== Metadherin (MTDH) in Chlorocebus sabaeus ==

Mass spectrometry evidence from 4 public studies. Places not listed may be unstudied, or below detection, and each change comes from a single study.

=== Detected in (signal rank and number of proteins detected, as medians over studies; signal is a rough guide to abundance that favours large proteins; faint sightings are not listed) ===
* COS-7 cells; #600 of 7900 (1 study)
* Vero E6 cells (Chlorocebus sabaeus with Severe acute respiratory syndrome coronavirus 2); #1300 of 4400 (3 studies, 480 to 1800)
* Vero E6 cells; #1500 of 5100 (2 studies, 1200 to 1900)

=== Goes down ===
* Vero E6 African green monkey kidney cells | SARS-CoV-2 infection (24 h) vs mock | 1.3x (n=3)